## BMP 42:10

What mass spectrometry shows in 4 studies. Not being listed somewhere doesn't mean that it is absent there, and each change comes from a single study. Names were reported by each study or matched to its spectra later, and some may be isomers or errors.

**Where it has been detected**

• lung airways (Mus musculus) [2 studies]
• BT-549 cells (Homo sapiens) [1 study]
• U2OS cells (Homo sapiens) [1 study]

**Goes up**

• microdissected lung airways of adult female BALB/c mice | house dust mite sensitization vs saline, filtered air | 2.8-fold (n=8)
• microdissected lung airways of adult male BALB/c mice | house dust mite sensitization vs saline, filtered air | 2.6-fold (n=8)